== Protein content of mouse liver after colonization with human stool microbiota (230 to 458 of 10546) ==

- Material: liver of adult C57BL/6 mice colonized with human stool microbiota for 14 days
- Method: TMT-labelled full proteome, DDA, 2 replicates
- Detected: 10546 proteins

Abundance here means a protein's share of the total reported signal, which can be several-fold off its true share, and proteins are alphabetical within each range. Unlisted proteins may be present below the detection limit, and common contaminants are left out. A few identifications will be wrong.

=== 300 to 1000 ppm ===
symbol,description
Aadat,"Kynurenine/alpha-aminoadipate aminotransferase, mitochondrial"
Aars1,"Alanine--tRNA ligase, cytoplasmic"
Abat,"4-aminobutyrate aminotransferase, mitochondrial"
Abcb11,Bile salt export pump
Abhd14b,Putative protein-lysine deacylase ABHD14B
Acaca,Acetyl-CoA carboxylase 1
Acad11,Acyl-CoA dehydrogenase family member 11
Acadl,"Long-chain specific acyl-CoA dehydrogenase, mitochondrial"
Acox2,Peroxisomal acyl-coenzyme A oxidase 2
Acsm1,"Acyl-coenzyme A synthetase ACSM1, mitochondrial"
Actn4,Alpha-actinin-4
Agxt2,"Alanine--glyoxylate aminotransferase 2, mitochondrial"
Ahnak,AHNAK nucleoprotein (desmoyokin)
Aifm1,"Apoptosis-inducing factor 1, mitochondrial"
Akr1c13,Aldo-keto reductase family 1 member C13
Akr1d1,Aldo-keto reductase family 1 member D1
Akr7a2,Aflatoxin B1 aldehyde reductase member 2
Aldh1b1,"Aldehyde dehydrogenase X, mitochondrial"
Aldh3a2,Aldehyde dehydrogenase family 3 member A2
Aldh5a1,"Succinate-semialdehyde dehydrogenase, mitochondrial"
Aldh8a1,2-aminomuconic semialdehyde dehydrogenase
Amdhd1,Probable imidazolonepropionase
Amy2a5,Pancreatic alpha-amylase 2a5
Anxa5,Annexin A5
Ap2a2,AP-2 complex subunit alpha-2
Apoa1,Apolipoprotein A-I
Apob,Apolipoprotein B-100
Apoe,Apolipoprotein E
Aspdh,Aspartate dehydrogenase domain-containing protein
Atad3a,ATPase family AAA domain-containing protein 3A
Atp2a2,Sarcoplasmic/endoplasmic reticulum calcium ATPase 2
Atp5f1c,"ATP synthase F(1) complex subunit gamma, mitochondrial"
Atp5f1e,"ATP synthase F(1) complex subunit epsilon, mitochondrial"
Atp5mc1,"ATP synthase F(0) complex subunit C1, mitochondrial"
Atp5me,"ATP synthase F(0) complex subunit e, mitochondrial"
Bcap31,B-cell receptor-associated protein 31
Bdh1,"D-beta-hydroxybutyrate dehydrogenase, mitochondrial"
Blvrb,Flavin reductase (NADPH)
Bphl,Serine hydrolase BPHL
Ca2,Carbonic anhydrase 2
Cald1,Caldesmon 1
Cand1,Cullin-associated NEDD8-dissociated protein 1
Canx,Calnexin
Cbr1,Carbonyl reductase [NADPH] 1
Cbs,Cystathionine beta-synthase
Cct3,T-complex protein 1 subunit gamma
Cct4,T-complex protein 1 subunit delta
Cct5,T-complex protein 1 subunit epsilon
Cct6a,T-complex protein 1 subunit zeta
Cct8,T-complex protein 1 subunit theta
Chdh,"Choline dehydrogenase, mitochondrial"
Cisd1,CDGSH iron-sulfur domain-containing protein 1
Cluh,Clustered mitochondria protein homolog
Col6a3,"Collagen, type VI, alpha 3"
Cox5a,"Cytochrome c oxidase subunit 5A, mitochondrial"
Cox5b,"Cytochrome c oxidase subunit 5B, mitochondrial"
Cox6b1,Cytochrome c oxidase subunit 6B1
Cox6c,Cytochrome c oxidase subunit 6C
Cox7a2,"Cytochrome c oxidase subunit 7A2, mitochondrial"
Cpt1a,"Carnitine O-palmitoyltransferase 1, liver isoform"
Cryz,Quinone oxidoreductase
Cs,"Citrate synthase, mitochondrial"
Cyb5r3,NADH-cytochrome b5 reductase 3
Cycs,"Cytochrome c, somatic"
Cyp27a1,"Sterol 26-hydroxylase, mitochondrial"
Cyp2a5,Cytochrome P450 2A5
Cyp2d26,Cytochrome P450 2D26
Cyp2d9,Cytochrome P450 2D9
Cyp4a12a,Cytochrome P450 4A12A
Dars1,"Aspartate--tRNA ligase, cytoplasmic"
Dbt,"Lipoamide acyltransferase component of branched-chain alpha-keto acid dehydrogenase complex, mitochondrial"
Dcxr,L-xylulose reductase
Ddx5,Probable ATP-dependent RNA helicase DDX5
Dhrs4,Dehydrogenase/reductase SDR family member 4
Dld,"Dihydrolipoyl dehydrogenase, mitochondrial"
Ech1,"Delta(3,5)-Delta(2,4)-dienoyl-CoA isomerase, mitochondrial"
Eci1,"Enoyl-CoA delta isomerase 1, mitochondrial"
Eef1g,Elongation factor 1-gamma
Eif3a,Eukaryotic translation initiation factor 3 subunit A
Eif4a1,Eukaryotic initiation factor 4A-I
Eif4g1,Eukaryotic translation initiation factor 4 gamma 1
Eprs1,Bifunctional glutamate/proline--tRNA ligase
Fabp2,"Fatty acid-binding protein, intestinal"
Fga,Fibrinogen alpha chain
Flnb,Filamin-B
Ftcd,Formimidoyltransferase-cyclodeaminase
Ftl1,Ferritin light chain 1
Ganab,Neutral alpha-glucosidase AB
Gbe1,"1,4-alpha-glucan-branching enzyme"
Gcn1,Stalled ribosome sensor GCN1
Gdi2,Rab GDP dissociation inhibitor beta
Gldc,"Glycine dehydrogenase (decarboxylating), mitochondrial"
Glo1,Lactoylglutathione lyase
Gpt,Alanine aminotransferase 1
Gpt2,Alanine aminotransferase 2
Grhpr,Glyoxylate reductase/hydroxypyruvate reductase
Gsta4,Glutathione S-transferase A4
Gstk1,Glutathione S-transferase kappa 1
Gstt1,Glutathione S-transferase theta-1
Gys2,"Glycogen [starch] synthase, liver"
H1-2,Histone H1.2
H2ac21,Histone H2A type 2-B
H2ax,Histone H2AX
Hacl1,2-hydroxyacyl-CoA lyase 1
Hgd,"Homogentisate 1,2-dioxygenase"
Hibch,"3-hydroxyisobutyryl-CoA hydrolase, mitochondrial"
Hmgcl,"Hydroxymethylglutaryl-CoA lyase, mitochondrial"
Hnrnpk,Heterogeneous nuclear ribonucleoprotein K
Hoga1,"4-hydroxy-2-oxoglutarate aldolase, mitochondrial"
Hsd17b12,Very-long-chain 3-oxoacyl-CoA reductase
Hsd17b2,Estradiol 17-beta-dehydrogenase 2
Hspa4,Heat shock 70 kDa protein 4
Hspg2,Basement membrane-specific heparan sulfate proteoglycan core protein
Idh2,"Isocitrate dehydrogenase [NADP], mitochondrial"
Inmt,Indolethylamine N-methyltransferase
Ivd,"Isovaleryl-CoA dehydrogenase, mitochondrial"
Keg1,Glycine N-acyltransferase-like protein Keg1
Kynu,Kynureninase
Lactb2,Endoribonuclease LACTB2
Lman1,Protein ERGIC-53
Lmna,Prelamin-A/C
Lonp1,"Lon protease homolog, mitochondrial"
Lrp1,Prolow-density lipoprotein receptor-related protein 1
Lrpprc,"Leucine-rich PPR motif-containing protein, mitochondrial"
Macf1,"Microtubule-actin cross-linking factor 1, isoforms 1/2/3/4"
Maob,Amine oxidase [flavin-containing] B
Me1,NADP-dependent malic enzyme
Mtarc2,Mitochondrial amidoxime reducing component 2
Mtco2,Cytochrome c oxidase subunit 2
Mug1,Murinoglobulin-1
Nat8f1,N-acetyltransferase 8F1
Ndrg2,Protein NDRG2
Ndufa4,Cytochrome c oxidase subunit NDUFA4
Ndufs1,"NADH-ubiquinone oxidoreductase 75 kDa subunit, mitochondrial"
Nherf1,Na(+)/H(+) exchange regulatory cofactor NHE-RF1
Nnt,"NAD(P) transhydrogenase, mitochondrial"
Npm1,Nucleophosmin
Nudt7,Peroxisomal coenzyme A diphosphatase NUDT7
Ogdh,2-oxoglutarate dehydrogenase complex component E1
Oplah,5-oxoprolinase
Pa2g4,Proliferation-associated protein 2G4
Pabpc1,Polyadenylate-binding protein 1
Pcbd1,Pterin-4-alpha-carbinolamine dehydratase
Pcbp1,Poly(rC)-binding protein 1
Pcca,"Propionyl-CoA carboxylase alpha chain, mitochondrial"
Pck1,"Phosphoenolpyruvate carboxykinase, cytosolic [GTP]"
Pdcd6ip,Programmed cell death 6-interacting protein
Pdha1,"Pyruvate dehydrogenase E1 component subunit alpha, somatic form, mitochondrial"
Pdia4,Protein disulfide-isomerase A4
Pdia6,Protein disulfide-isomerase A6
Pdzk1,Na(+)/H(+) exchange regulatory cofactor NHE-RF3
Pecr,Peroxisomal trans-2-enoyl-CoA reductase
Pfn1,Profilin-1
Pgam1,Phosphoglycerate mutase 1
Phb1,Prohibitin 1
Pipox,Peroxisomal sarcosine oxidase
Pls3,Plastin-3
Ppa1,Inorganic pyrophosphatase
Prdx2,Peroxiredoxin-2
Psma1,Proteasome subunit alpha type-1
Psma4,Proteasome subunit alpha type-4
Psmd1,26S proteasome non-ATPase regulatory subunit 1
Psmd2,26S proteasome non-ATPase regulatory subunit 2
Psme1,Proteasome activator complex subunit 1
Q91V76,Ester hydrolase C11orf54 homolog
Qdpr,Dihydropteridine reductase
Qprt,Nicotinate-nucleotide pyrophosphorylase [carboxylating]
Rdx,Radixin
Rpl10a,Large ribosomal subunit protein uL1
Rpl11,Large ribosomal subunit protein uL5
Rpl12,Large ribosomal subunit protein uL11
Rpl13,Large ribosomal subunit protein eL13
Rpl13a,Large ribosomal subunit protein uL13
Rpl17,Large ribosomal subunit protein uL22
Rpl18,Large ribosomal subunit protein eL18
Rpl18a,Large ribosomal subunit protein eL20
Rpl19,Large ribosomal subunit protein eL19
Rpl21,Large ribosomal subunit protein eL21
Rpl23,Large ribosomal subunit protein uL14
Rpl23a,Large ribosomal subunit protein uL23
Rpl24,Large ribosomal subunit protein eL24
Rpl26,Large ribosomal subunit protein uL24
Rpl29,Large ribosomal subunit protein eL29
Rpl32,Large ribosomal subunit protein eL32
Rpl7a,Large ribosomal subunit protein eL8
Rpl9,Large ribosomal subunit protein uL6
Rplp0,Large ribosomal subunit protein uL10
Rps10,Small ribosomal subunit protein eS10
Rps11,Small ribosomal subunit protein uS17
Rps13,Small ribosomal subunit protein uS15
Rps18,Small ribosomal subunit protein uS13
Rps19,Small ribosomal subunit protein eS19
Rps25,Small ribosomal subunit protein eS25
Rps6,Small ribosomal subunit protein eS6
Rps7,Small ribosomal subunit protein eS7
Rpsa,Small ribosomal subunit protein uS2
Sds,L-serine dehydratase/L-threonine deaminase
Sec14l4,SEC14-like protein 4
Sec31a,Protein transport protein Sec31A
Sephs2,"Selenide, water dikinase 2"
Serpina1e,Alpha-1-antitrypsin 1-5
Serpina3k,Serine protease inhibitor A3K
Shmt1,"Serine hydroxymethyltransferase, cytosolic"
Slc25a20,Mitochondrial carnitine/acylcarnitine carrier protein
Slc27a5,Long-chain fatty acid transport protein 5
Spr,Sepiapterin reductase
Sptbn2,Spectrin beta chain
Stip1,Stress-induced-phosphoprotein 1
Suclg1,"Succinate--CoA ligase [ADP/GDP-forming] subunit alpha, mitochondrial"
Taldo1,Transaldolase
Tgm2,Protein-glutamine gamma-glutamyltransferase 2
Tpm3-rs7,"Tropomyosin 3, related sequence 7"
Tpt1,Translationally-controlled tumor protein
Trap1,"Heat shock protein 75 kDa, mitochondrial"
Try5,Trypsin-5
Txn,Thioredoxin
Uba1,Ubiquitin-like modifier-activating enzyme 1
Ugt1a7,UDP-glucuronosyltransferase 1A7
Uqcrfs1,"Cytochrome b-c1 complex subunit Rieske, mitochondrial"
Uqcrq,Cytochrome b-c1 complex subunit 8
Vapa,Vesicle-associated membrane protein-associated protein A
Vdac1,Non-selective voltage-gated ion channel VDAC1
Vdac2,Non-selective voltage-gated ion channel VDAC2
Vdac3,Non-selective voltage-gated ion channel VDAC3
Vim,Vimentin
Vwa8,von Willebrand factor A domain-containing protein 8
Xdh,Xanthine dehydrogenase/oxidase
Ywhag,14-3-3 protein gamma
Ywhaz,14-3-3 protein zeta/delta